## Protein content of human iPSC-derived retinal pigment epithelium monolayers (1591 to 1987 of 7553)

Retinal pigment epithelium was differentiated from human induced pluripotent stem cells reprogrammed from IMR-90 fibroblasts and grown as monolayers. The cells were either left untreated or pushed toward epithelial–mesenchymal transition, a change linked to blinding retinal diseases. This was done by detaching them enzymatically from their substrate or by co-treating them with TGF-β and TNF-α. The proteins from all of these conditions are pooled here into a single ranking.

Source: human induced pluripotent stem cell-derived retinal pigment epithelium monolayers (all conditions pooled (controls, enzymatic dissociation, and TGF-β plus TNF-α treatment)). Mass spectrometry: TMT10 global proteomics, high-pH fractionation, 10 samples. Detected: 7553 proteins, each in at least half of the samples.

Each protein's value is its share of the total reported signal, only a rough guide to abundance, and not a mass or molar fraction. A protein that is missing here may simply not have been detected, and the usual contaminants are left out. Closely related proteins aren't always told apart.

| Gene | Description | Amount (%) |
| --- | --- | --- |
| MAOA | Amine oxidase [flavin-containing] A | 0.016 |
| USP15 | Ubiquitin carboxyl-terminal hydrolase 15 | 0.016 |
| PHYHIPL | Phytanoyl-CoA hydroxylase-interacting protein-like | 0.016 |
| TGOLN2 | Trans-Golgi network integral membrane protein 2 | 0.016 |
| MTREX | Exosome RNA helicase MTR4 | 0.016 |
| PLEKHG3 | Pleckstrin homology domain-containing family G member 3 | 0.016 |
| MATN2 | Matrilin-2 | 0.016 |
| GSK3B | Glycogen synthase kinase-3 beta | 0.016 |
| TRIOBP | TRIO and F-actin-binding protein | 0.016 |
| BZW1 | eIF5-mimic protein 2 | 0.016 |
| PLEKHA5 | Pleckstrin homology domain-containing family A member 5 | 0.016 |
| GRPEL1 | GrpE protein homolog 1, mitochondrial | 0.016 |
| IDUA | Alpha-L-iduronidase | 0.016 |
| UBE2M | NEDD8-conjugating enzyme Ubc12 | 0.016 |
| EVL | Ena/VASP-like protein | 0.016 |
| SAFB2 | Scaffold attachment factor B2 | 0.016 |
| FAM114A2 | Protein FAM114A2 | 0.016 |
| CRABP1 | Cellular retinoic acid-binding protein 1 | 0.016 |
| NID1 | Nidogen-1 | 0.016 |
| CSTB | Cystatin-B | 0.016 |
| TRAFD1 | TRAF-type zinc finger domain-containing protein 1 | 0.016 |
| UQCRB | Cytochrome b-c1 complex subunit 7 | 0.016 |
| TFG | Protein TFG | 0.016 |
| RB1 | Retinoblastoma-associated protein | 0.016 |
| FLOT1 | Flotillin-1 | 0.016 |
| TRPM7 | Transient receptor potential cation channel subfamily M member 7 | 0.016 |
| SNRPA | U1 small nuclear ribonucleoprotein A | 0.016 |
| ARL8B | ADP-ribosylation factor-like protein 8B | 0.016 |
| DHRS3 | Short-chain dehydrogenase/reductase 3 | 0.016 |
| TBC1D15 | TBC1 domain family member 15 | 0.016 |
| NAXE | NAD(P)H-hydrate epimerase | 0.016 |
| POFUT2 | GDP-fucose protein O-fucosyltransferase 2 | 0.016 |
| EIF3K | Eukaryotic translation initiation factor 3 subunit K | 0.016 |
| OGA | Protein O-GlcNAcase | 0.016 |
| PLBD1 | Phospholipase B-like 1 | 0.016 |
| PSMD7 | 26S proteasome non-ATPase regulatory subunit 7 | 0.016 |
| RPS23 | Small ribosomal subunit protein uS12 | 0.016 |
| MPHOSPH8 | M-phase phosphoprotein 8 | 0.016 |
| FUBP3 | Far upstream element-binding protein 3 | 0.016 |
| SLC7A8 | Large neutral amino acids transporter small subunit 2 | 0.016 |
| PPP2R5D | Serine/threonine-protein phosphatase 2A 56 kDa regulatory subunit delta isoform | 0.016 |
| EIF6 | Eukaryotic translation initiation factor 6 | 0.016 |
| RFTN1 | Raftlin | 0.016 |
| MYO9B | Unconventional myosin-IXb | 0.016 |
| FKBP9 | Peptidyl-prolyl cis-trans isomerase FKBP9 | 0.016 |
| MCCC1 | Methylcrotonoyl-CoA carboxylase subunit alpha, mitochondrial | 0.016 |
| PAXX | Protein PAXX | 0.016 |
| OS9 | Protein OS-9 | 0.016 |
| MTMR3 | Phosphatidylinositol-3,5-bisphosphate 3-phosphatase MTMR3 | 0.016 |
| ELOC | Elongin-C | 0.016 |
| BRAF | Serine/threonine-protein kinase B-raf | 0.016 |
| CSTF3 | Cleavage stimulation factor subunit 3 | 0.016 |
| DTYMK | Thymidylate kinase | 0.016 |
| PALMD | Palmdelphin | 0.016 |
| ATF7IP | Activating transcription factor 7-interacting protein 1 | 0.016 |
| RIDA | 2-iminobutanoate/2-iminopropanoate deaminase | 0.016 |
| P4HA2 | Prolyl 4-hydroxylase subunit alpha-2 | 0.016 |
| COX4I1 | Cytochrome c oxidase subunit 4 isoform 1, mitochondrial | 0.015 |
| GPATCH8 | G patch domain-containing protein 8 | 0.015 |
| RPL8 | Large ribosomal subunit protein uL2 | 0.015 |
| CLIP2 | CAP-Gly domain-containing linker protein 2 | 0.015 |
| NBAS | NBAS subunit of NRZ tethering complex | 0.015 |
| TASOR | Protein TASOR | 0.015 |
| AHCYL1 | S-adenosylhomocysteine hydrolase-like protein 1 | 0.015 |
| AASS | Alpha-aminoadipic semialdehyde synthase, mitochondrial | 0.015 |
| PELP1 | Proline-, glutamic acid- and leucine-rich protein 1 | 0.015 |
| NSDHL | Sterol-4-alpha-carboxylate 3-dehydrogenase, decarboxylating | 0.015 |
| RASSF8 | Ras association domain-containing protein 8 | 0.015 |
| CTNNBL1 | Beta-catenin-like protein 1 | 0.015 |
| HOMER3 | Homer protein homolog 3 | 0.015 |
| S100A13 | Protein S100-A13 | 0.015 |
| DHX30 | ATP-dependent RNA helicase DHX30 | 0.015 |
| NOC2L | Nucleolar complex protein 2 homolog | 0.015 |
| EHD1 | EH domain-containing protein 1 | 0.015 |
| RMDN1 | Regulator of microtubule dynamics protein 1 | 0.015 |
| GATD3 | Glutamine amidotransferase-like class 1 domain-containing protein 3, mitochondrial | 0.015 |
| VBP1 | Prefoldin subunit 3 | 0.015 |
| LUC7L3 | Luc7-like protein 3 | 0.015 |
| ARHGAP18 | Rho GTPase-activating protein 18 | 0.015 |
| PC | Pyruvate carboxylase, mitochondrial | 0.015 |
| RBM17 | Splicing factor 45 | 0.015 |
| RPS6KA3 | Ribosomal protein S6 kinase alpha-3 | 0.015 |
| NCBP1 | Nuclear cap-binding protein subunit 1 | 0.015 |
| RABGGTA | Geranylgeranyl transferase type-2 subunit alpha | 0.015 |
| PPCS | Phosphopantothenate--cysteine ligase | 0.015 |
| PSME2 | Proteasome activator complex subunit 2 | 0.015 |
| RAB32 | Ras-related protein Rab-32 | 0.015 |
| FUT8 | Alpha-(1,6)-fucosyltransferase | 0.015 |
| CPQ | Carboxypeptidase Q | 0.015 |
| APRT | Adenine phosphoribosyltransferase | 0.015 |
| PRPS2 | Ribose-phosphate pyrophosphokinase 2 | 0.015 |
| PPIL1 | Peptidyl-prolyl cis-trans isomerase-like 1 | 0.015 |
| ASAP1 | Arf-GAP with SH3 domain, ANK repeat and PH domain-containing protein 1 | 0.015 |
| ABCE1 | ATP-binding cassette sub-family E member 1 | 0.015 |
| IST1 | IST1 homolog | 0.015 |
| TACC2 | Transforming acidic coiled-coil-containing protein 2 | 0.015 |
| BLVRB | Flavin reductase (NADPH) | 0.015 |
| PDAP1 | 28 kDa heat- and acid-stable phosphoprotein | 0.015 |
| BCAP29 | B-cell receptor-associated protein 29 | 0.015 |
| KIF2A | Kinesin-like protein KIF2A | 0.015 |
| TXNRD2 | Thioredoxin reductase 2, mitochondrial | 0.015 |
| LAMTOR1 | Ragulator complex protein LAMTOR1 | 0.015 |
| AKAP8L | A-kinase anchor protein 8-like | 0.015 |
| ZC3H15 | Zinc finger CCCH domain-containing protein 15 | 0.015 |
| SFXN1 | Sideroflexin-1 | 0.015 |
| NMT1 | Glycylpeptide N-tetradecanoyltransferase 1 | 0.015 |
| SEC63 | Translocation protein SEC63 homolog | 0.015 |
| LAMA1 | Laminin subunit alpha-1 | 0.015 |
| PGM3 | Phosphoacetylglucosamine mutase | 0.015 |
| BRD4 | Bromodomain-containing protein 4 | 0.015 |
| ZDHHC5 | Palmitoyltransferase ZDHHC5 | 0.015 |
| AKT2 | RAC-beta serine/threonine-protein kinase | 0.015 |
| ARHGAP21 | Rho GTPase-activating protein 21 | 0.015 |
| DIP2B | Disco-interacting protein 2 homolog B | 0.015 |
| PLD3 | 5'-3' exonuclease PLD3 | 0.015 |
| CPNE1 | Copine-1 | 0.015 |
| SP100 | Nuclear autoantigen Sp-100 | 0.015 |
| HTRA1 | Serine protease HTRA1 | 0.015 |
| GEMIN5 | Gem-associated protein 5 | 0.015 |
| AHCTF1 | Protein ELYS | 0.015 |
| LRRFIP2 | Leucine-rich repeat flightless-interacting protein 2 | 0.015 |
| TTC7B | Tetratricopeptide repeat protein 7B | 0.015 |
| AHNAK2 | Protein AHNAK2 | 0.015 |
| MTCH2 | Mitochondrial carrier homolog 2 | 0.015 |
| ACOX1 | Peroxisomal acyl-coenzyme A oxidase 1 | 0.015 |
| CDR2 | Cerebellar degeneration-related protein 2 | 0.015 |
| SMARCA2 | SWI/SNF-related matrix-associated actin-dependent regulator of chromatin subfamily A member 2 | 0.015 |
| SEC22B | Vesicle-trafficking protein SEC22b | 0.015 |
| NOP2 | 28S rRNA (cytosine(4447)-C(5))-methyltransferase | 0.015 |
| EPPK1 | Epiplakin | 0.015 |
| RPA2 | Replication protein A 32 kDa subunit | 0.015 |
| NUP188 | Nucleoporin NUP188 | 0.015 |
| AMOTL1 | Angiomotin-like protein 1 | 0.015 |
| ARPC4 | Actin-related protein 2/3 complex subunit 4 | 0.015 |
| PRKAG1 | 5'-AMP-activated protein kinase subunit gamma-1 | 0.015 |
| LIMS1 | LIM and senescent cell antigen-like-containing domain protein 1 | 0.015 |
| C1orf52 | UPF0690 protein C1orf52 | 0.015 |
| THOC2 | THO complex subunit 2 | 0.015 |
| FAHD1 | Oxaloacetate tautomerase FAHD1, mitochondrial | 0.015 |
| PRPSAP2 | Phosphoribosyl pyrophosphate synthase-associated protein 2 | 0.015 |
| SPNS2 | Sphingosine-1-phosphate transporter SPNS2 | 0.015 |
| EIF4EBP2 | Eukaryotic translation initiation factor 4E-binding protein 2 | 0.015 |
| PPP1R2/PPP1R2B | Protein phosphatase inhibitor 2 | 0.015 |
| WDR18 | WD repeat-containing protein 18 | 0.015 |
| LMAN2 | Vesicular integral-membrane protein VIP36 | 0.015 |
| CD63 | CD63 antigen | 0.015 |
| PPT1 | Palmitoyl-protein thioesterase 1 | 0.015 |
| OC90 | Otoconin-90 | 0.015 |
| STAU1 | Double-stranded RNA-binding protein Staufen homolog 1 | 0.015 |
| TOR1AIP2 | Torsin-1A-interacting protein 2 | 0.015 |
| PSMB3 | Proteasome subunit beta type-3 | 0.015 |
| ATXN10 | Ataxin-10 | 0.015 |
| RAB18 | Ras-related protein Rab-18 | 0.015 |
| PLEKHA6 | Pleckstrin homology domain-containing family A member 6 | 0.015 |
| GRB2 | Growth factor receptor-bound protein 2 | 0.015 |
| FTH1 | Ferritin heavy chain | 0.015 |
| AIP | AH receptor-interacting protein | 0.015 |
| SSR1 | Translocon-associated protein subunit alpha | 0.015 |
| COPS5 | COP9 signalosome complex subunit 5 | 0.015 |
| PPM1B | Protein phosphatase 1B | 0.015 |
| MAPRE1 | Microtubule-associated protein RP/EB family member 1 | 0.015 |
| FN1 | Fibronectin | 0.015 |
| TMED2 | Transmembrane emp24 domain-containing protein 2 | 0.015 |
| ACSS1 | Acetyl-coenzyme A synthetase 2-like, mitochondrial | 0.015 |
| SLC15A4 | Solute carrier family 15 member 4 | 0.015 |
| COPS6 | COP9 signalosome complex subunit 6 | 0.015 |
| SLC25A24 | Mitochondrial adenyl nucleotide antiporter SLC25A24 | 0.014 |
| GNL1 | Guanine nucleotide-binding protein-like 1 | 0.014 |
| PEPD | Xaa-Pro dipeptidase | 0.014 |
| KPNA3 | Importin subunit alpha-4 | 0.014 |
| PKN2 | Serine/threonine-protein kinase N2 | 0.014 |
| GPS1 | COP9 signalosome complex subunit 1 | 0.014 |
| OSBPL8 | Oxysterol-binding protein-related protein 8 | 0.014 |
| CRB2 | Protein crumbs homolog 2 | 0.014 |
| TCF20 | Transcription factor 20 | 0.014 |
| GPHN | Gephyrin | 0.014 |
| TMEM230 | Transmembrane protein 230 | 0.014 |
| GLCCI1 | Glucocorticoid-induced transcript 1 protein | 0.014 |
| TGM2 | Protein-glutamine gamma-glutamyltransferase 2 | 0.014 |
| DNAJC7 | DnaJ homolog subfamily C member 7 | 0.014 |
| NAGK | N-acetyl-D-glucosamine kinase | 0.014 |
| VWA8 | von Willebrand factor A domain-containing protein 8 | 0.014 |
| ACTR1A | Alpha-centractin | 0.014 |
| RAD21 | Double-strand-break repair protein rad21 homolog | 0.014 |
| FMR1 | Fragile X messenger ribonucleoprotein 1 | 0.014 |
| RPS18 | Small ribosomal subunit protein uS13 | 0.014 |
| B4DLN1 | Mitochondrial dicarboxylate carrier | 0.014 |
| ARHGAP17 | Rho GTPase-activating protein 17 | 0.014 |
| EXOC7 | Exocyst complex component 7 | 0.014 |
| KLC2 | Kinesin light chain 2 | 0.014 |
| ELP2 | Elongator complex protein 2 | 0.014 |
| SNX12 | Sorting nexin-12 | 0.014 |
| MTHFD1L | Monofunctional C1-tetrahydrofolate synthase, mitochondrial | 0.014 |
| CHERP | Calcium homeostasis endoplasmic reticulum protein | 0.014 |
| ERAP1 | Endoplasmic reticulum aminopeptidase 1 | 0.014 |
| ETFDH | Electron transfer flavoprotein-ubiquinone oxidoreductase, mitochondrial | 0.014 |
| PSMD5 | 26S proteasome non-ATPase regulatory subunit 5 | 0.014 |
| SMAP | Small acidic protein | 0.014 |
| LIN7A | Protein lin-7 homolog A | 0.014 |
| HBS1L | HBS1-like protein | 0.014 |
| EXOC5 | Exocyst complex component 5 | 0.014 |
| NBEA | Neurobeachin | 0.014 |
| RPL12 | Large ribosomal subunit protein uL11 | 0.014 |
| NDUFAB1 | Acyl carrier protein, mitochondrial | 0.014 |
| LYPLAL1 | Lysophospholipase-like protein 1 | 0.014 |
| LSR | Lipolysis-stimulated lipoprotein receptor | 0.014 |
| BNC2 | Zinc finger protein basonuclin-2 | 0.014 |
| ADAM9 | Disintegrin and metalloproteinase domain-containing protein 9 | 0.014 |
| NENF | Neudesin | 0.014 |
| CDKN2AIP | CDKN2A-interacting protein | 0.014 |
| CAPNS1 | Calpain small subunit 1 | 0.014 |
| PHRF1 | PHD and RING finger domain-containing protein 1 | 0.014 |
| ARFGEF3 | Brefeldin A-inhibited guanine nucleotide-exchange protein 3 | 0.014 |
| MTMR12 | Myotubularin-related protein 12 | 0.014 |
| NEMF | Ribosome quality control complex subunit NEMF | 0.014 |
| LCMT1 | Leucine carboxyl methyltransferase 1 | 0.014 |
| RPS15A | Small ribosomal subunit protein uS8 | 0.014 |
| AARSD1 | Alanyl-tRNA editing protein Aarsd1 | 0.014 |
| GTF2F2 | General transcription factor IIF subunit 2 | 0.014 |
| MESD | LRP chaperone MESD | 0.014 |
| CRMP1 | Dihydropyrimidinase-related protein 1 | 0.014 |
| COX5A | Cytochrome c oxidase subunit 5A, mitochondrial | 0.014 |
| PPP2R2A | Serine/threonine-protein phosphatase 2A 55 kDa regulatory subunit B alpha isoform | 0.014 |
| ARMT1 | Damage-control phosphatase ARMT1 | 0.014 |
| PDE4D | 3',5'-cyclic-AMP phosphodiesterase 4D | 0.014 |
| FKBP10 | Peptidyl-prolyl cis-trans isomerase FKBP10 | 0.014 |
| NAPRT | Nicotinate phosphoribosyltransferase | 0.014 |
| NDUFS2 | NADH dehydrogenase [ubiquinone] iron-sulfur protein 2, mitochondrial | 0.014 |
| CMPK1 | UMP-CMP kinase | 0.014 |
| FAM171A2 | Protein FAM171A2 | 0.014 |
| GOPC | Golgi-associated PDZ and coiled-coil motif-containing protein | 0.014 |
| DCPS | m7GpppX diphosphatase | 0.014 |
| SCPEP1 | Retinoid-inducible serine carboxypeptidase | 0.014 |
| PDHX | Pyruvate dehydrogenase protein X component, mitochondrial | 0.014 |
| CARS1 | Cysteine--tRNA ligase, cytoplasmic | 0.014 |
| VCPIP1 | Deubiquitinating protein VCPIP1 | 0.014 |
| CZIB | CXXC motif containing zinc binding protein | 0.014 |
| PTGDS | Prostaglandin-H2 D-isomerase | 0.014 |
| UBTF | Nucleolar transcription factor 1 | 0.014 |
| FN3K | Fructosamine-3-kinase | 0.014 |
| SLC25A5 | ADP/ATP translocase 2 | 0.014 |
| LZTFL1 | Leucine zipper transcription factor-like protein 1 | 0.014 |
| SLC25A1 | Tricarboxylate transport protein, mitochondrial | 0.014 |
| SQOR | Sulfide:quinone oxidoreductase, mitochondrial | 0.014 |
| PPID | Peptidyl-prolyl cis-trans isomerase D | 0.014 |
| SRCIN1 | SRC kinase signaling inhibitor 1 | 0.014 |
| TAGLN | Transgelin | 0.014 |
| UNK | RING finger protein unkempt homolog | 0.014 |
| IRS2 | Insulin receptor substrate 2 | 0.014 |
| STXBP1 | Syntaxin-binding protein 1 | 0.014 |
| MTA1 | Metastasis-associated protein MTA1 | 0.014 |
| CCNL1 | Cyclin-L1 | 0.014 |
| CRYBG3 | Very large A-kinase anchor protein | 0.014 |
| CNPY3 | Protein canopy homolog 3 | 0.014 |
| KANK1 | KN motif and ankyrin repeat domain-containing protein 1 | 0.014 |
| NDRG1 | Protein NDRG1 | 0.014 |
| PTK7 | Inactive tyrosine-protein kinase 7 | 0.014 |
| GMPPB | Mannose-1-phosphate guanylyltransferase catalytic subunit beta | 0.014 |
| OCIAD1 | OCIA domain-containing protein 1 | 0.014 |
| WDR82 | WD repeat-containing protein 82 | 0.014 |
| PCDH7 | Protocadherin-7 | 0.014 |
| THUMPD1 | THUMP domain-containing protein 1 | 0.014 |
| TRNT1 | CCA tRNA nucleotidyltransferase 1, mitochondrial | 0.014 |
| FKBP7 | Peptidyl-prolyl cis-trans isomerase FKBP7 | 0.014 |
| MLLT1 | Protein ENL | 0.014 |
| EMD | Emerin | 0.014 |
| YY1 | Transcriptional repressor protein YY1 | 0.014 |
| GLRX3 | Glutaredoxin-3 | 0.014 |
| TP53BP2 | Apoptosis-stimulating of p53 protein 2 | 0.014 |
| MAT2B | Methionine adenosyltransferase 2 subunit beta | 0.014 |
| TNS1 | Tensin-1 | 0.014 |
| CFDP1 | Craniofacial development protein 1 | 0.014 |
| FLRT3 | Leucine-rich repeat transmembrane protein FLRT3 | 0.014 |
| TSC2 | Tuberin | 0.014 |
| MTPN | Myotrophin | 0.014 |
| TBC1D1 | TBC1 domain family member 1 | 0.014 |
| RERE | Arginine-glutamic acid dipeptide repeats protein | 0.014 |
| DDT/DDTL | D-dopachrome decarboxylase | 0.014 |
| RPTOR | Regulatory-associated protein of mTOR | 0.013 |
| MAPT | Microtubule-associated protein tau | 0.013 |
| RMDN3 | Regulator of microtubule dynamics protein 3 | 0.013 |
| VRK1 | Serine/threonine-protein kinase VRK1 | 0.013 |
| SYNRG | Synergin gamma | 0.013 |
| STK26 | Serine/threonine-protein kinase 26 | 0.013 |
| MON2 | Protein MON2 homolog | 0.013 |
| BICD2 | Protein bicaudal D homolog 2 | 0.013 |
| TPRN | Taperin | 0.013 |
| CPSF6 | Cleavage and polyadenylation specificity factor subunit 6 | 0.013 |
| MCC | Colorectal mutant cancer protein | 0.013 |
| CYRIB | CYFIP-related Rac1 interactor B | 0.013 |
| NHSL2 | NHS-like protein 2 | 0.013 |
| NAXD | ATP-dependent (S)-NAD(P)H-hydrate dehydratase | 0.013 |
| WDR26 | WD repeat-containing protein 26 | 0.013 |
| DIS3 | Exosome complex exonuclease RRP44 | 0.013 |
| SNX6 | Sorting nexin-6 | 0.013 |
| CCDC47 | PAT complex subunit CCDC47 | 0.013 |
| MLYCD | Malonyl-CoA decarboxylase, mitochondrial | 0.013 |
| RBM15 | RNA-binding protein 15 | 0.013 |
| PSMD9 | 26S proteasome non-ATPase regulatory subunit 9 | 0.013 |
| ARHGEF11 | Rho guanine nucleotide exchange factor 11 | 0.013 |
| LAMP1 | Lysosome-associated membrane glycoprotein 1 | 0.013 |
| MAPK3 | Mitogen-activated protein kinase 3 | 0.013 |
| NAE1 | NEDD8-activating enzyme E1 regulatory subunit | 0.013 |
| COPG2 | Coatomer subunit gamma-2 | 0.013 |
| ESYT1 | Extended synaptotagmin-1 | 0.013 |
| MYBBP1A | Myb-binding protein 1A | 0.013 |
| FABP5 | Fatty acid-binding protein 5 | 0.013 |
| AAK1 | AP2-associated protein kinase 1 | 0.013 |
| IK | Protein Red | 0.013 |
| EML1 | Echinoderm microtubule-associated protein-like 1 | 0.013 |
| TUBA1A | Tubulin alpha-1A chain | 0.013 |
| RPS21 | Small ribosomal subunit protein eS21 | 0.013 |
| STX8 | Syntaxin-8 | 0.013 |
| ACTL6A | Actin-like protein 6A | 0.013 |
| HDDC2 | 5'-deoxynucleotidase HDDC2 | 0.013 |
| CDK2 | Cyclin-dependent kinase 2 | 0.013 |
| PARD3 | Partitioning defective 3 homolog | 0.013 |
| CNN2 | Calponin-2 | 0.013 |
| SLC20A2 | Sodium-dependent phosphate transporter 2 | 0.013 |
| S100A11 | Protein S100-A11 | 0.013 |
| SETMAR | Histone-lysine N-methyltransferase SETMAR | 0.013 |
| ADA | Adenosine deaminase | 0.013 |
| CST3 | Cystatin-C | 0.013 |
| SULT1A1/SULT1A2 | Sulfotransferase 1A1 | 0.013 |
| DIABLO | Diablo IAP-binding mitochondrial protein | 0.013 |
| RPL11 | Large ribosomal subunit protein uL5 | 0.013 |
| DPP9 | Dipeptidyl peptidase 9 | 0.013 |
| DHCR7 | 7-dehydrocholesterol reductase | 0.013 |
| ZMPSTE24 | CAAX prenyl protease 1 homolog | 0.013 |
| TMX3 | Protein disulfide-isomerase TMX3 | 0.013 |
| ME2 | NAD-dependent malic enzyme, mitochondrial | 0.013 |
| CISD1 | CDGSH iron-sulfur domain-containing protein 1 | 0.013 |
| MOB1A | MOB kinase activator 1A | 0.013 |
| TTC1 | Tetratricopeptide repeat protein 1 | 0.013 |
| PDLIM3 | PDZ and LIM domain protein 3 | 0.013 |
| C9orf78 | Splicing factor C9orf78 | 0.013 |
| HK2 | Hexokinase-2 | 0.013 |
| PSMB6 | Proteasome subunit beta type-6 | 0.013 |
| ADRM1 | Proteasomal ubiquitin receptor ADRM1 | 0.013 |
| ASS1 | Argininosuccinate synthase | 0.013 |
| FTSJ3 | pre-rRNA 2'-O-ribose RNA methyltransferase FTSJ3 | 0.013 |
| PRRC2B | Protein PRRC2B | 0.013 |
| CHD3 | Chromodomain-helicase-DNA-binding protein 3 | 0.013 |
| SLC25A12 | Electrogenic aspartate/glutamate antiporter SLC25A12, mitochondrial | 0.013 |
| TMEM109 | Voltage-gated monoatomic cation channel TMEM109 | 0.013 |
| RPL10 | Large ribosomal subunit protein uL16 | 0.013 |
| C1QTNF5 | Complement C1q tumor necrosis factor-related protein 5 | 0.013 |
| HOMER2 | Homer protein homolog 2 | 0.013 |
| RTF1 | RNA polymerase-associated protein RTF1 homolog | 0.013 |
| IER3IP1 | Immediate early response 3-interacting protein 1 | 0.013 |
| FAH | Fumarylacetoacetase | 0.013 |
| RBM27 | RNA-binding protein 27 | 0.013 |
| DARS2 | Aspartate--tRNA ligase, mitochondrial | 0.013 |
| CDH2 | Cadherin-2 | 0.013 |
| SNX4 | Sorting nexin-4 | 0.013 |
| PTPRF | Receptor-type tyrosine-protein phosphatase F | 0.013 |
| AP3M1 | AP-3 complex subunit mu-1 | 0.013 |
| USP11 | Ubiquitin carboxyl-terminal hydrolase 11 | 0.013 |
| ABCD3 | ATP-binding cassette sub-family D member 3 | 0.013 |
| PURB | Transcriptional regulator protein Pur-beta | 0.013 |
| COX5B | Cytochrome c oxidase subunit 5B, mitochondrial | 0.013 |
| UBE4B | Ubiquitin conjugation factor E4 B | 0.013 |
| EXOC2 | Exocyst complex component 2 | 0.013 |
| LIMD1 | LIM domain-containing protein 1 | 0.013 |
| SRSF7 | Serine/arginine-rich splicing factor 7 | 0.013 |
| PLOD2 | Procollagen-lysine,2-oxoglutarate 5-dioxygenase 2 | 0.013 |
| ARHGAP35 | Rho GTPase-activating protein 35 | 0.013 |
| SFXN3 | Sideroflexin-3 | 0.013 |
| ARHGAP12 | Rho GTPase-activating protein 12 | 0.013 |
| PHF2 | Lysine-specific demethylase PHF2 | 0.013 |
| RASA1 | Ras GTPase-activating protein 1 | 0.013 |
| LIPG | Endothelial lipase | 0.013 |
| MPST | 3-mercaptopyruvate sulfurtransferase | 0.013 |
| CCDC124 | Coiled-coil domain-containing protein 124 | 0.013 |
| P3H1 | Prolyl 3-hydroxylase 1 | 0.013 |
| KDM5C | Lysine-specific demethylase 5C | 0.013 |
| IDH3B | Isocitrate dehydrogenase [NAD] subunit beta, mitochondrial | 0.013 |
| CA9 | Carbonic anhydrase 9 | 0.013 |
| TMLHE | Trimethyllysine dioxygenase, mitochondrial | 0.013 |
| PIP4K2C | Phosphatidylinositol 5-phosphate 4-kinase type-2 gamma | 0.013 |
| VAMP2 | Vesicle-associated membrane protein 2 | 0.013 |
| RPL35 | Large ribosomal subunit protein uL29 | 0.013 |
| FCHO2 | F-BAR domain only protein 2 | 0.013 |
| PPP2R5A | Serine/threonine-protein phosphatase 2A 56 kDa regulatory subunit alpha isoform | 0.013 |
| STRN3 | Striatin-3 | 0.013 |
| SGSH | N-sulphoglucosamine sulphohydrolase | 0.013 |
| TRA2B | Transformer-2 protein homolog beta | 0.013 |
| SUMO2 | Small ubiquitin-related modifier 2 | 0.013 |
| ABCB9 | ABC-type oligopeptide transporter ABCB9 | 0.013 |
| MAP4K4 | Mitogen-activated protein kinase kinase kinase kinase 4 | 0.013 |
| SH3GLB1 | Endophilin-B1 | 0.013 |
| TBCB | Tubulin-folding cofactor B | 0.013 |
| EFR3A | Protein EFR3 homolog A | 0.013 |
| DBT | Lipoamide acyltransferase component of branched-chain alpha-keto acid dehydrogenase complex, mitochondrial | 0.013 |
| LRRN1 | Leucine-rich repeat neuronal protein 1 | 0.012 |
| CYP51A1 | Lanosterol 14-alpha demethylase | 0.012 |
| NCK1 | SH2/SH3 adapter protein NCK1 | 0.012 |